## Danio rerio Zinc transporter Slc39a7 (slc39a7)

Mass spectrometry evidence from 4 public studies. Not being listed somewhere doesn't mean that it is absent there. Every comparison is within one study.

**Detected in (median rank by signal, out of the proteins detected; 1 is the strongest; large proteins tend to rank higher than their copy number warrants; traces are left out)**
- larva: #690 of 1300 (1 study)
- liver: #1500 of 5200 (1 study)
- embryo: #3600 of 7700 (1 study)
- sperm: #2900 of 4700 (1 study)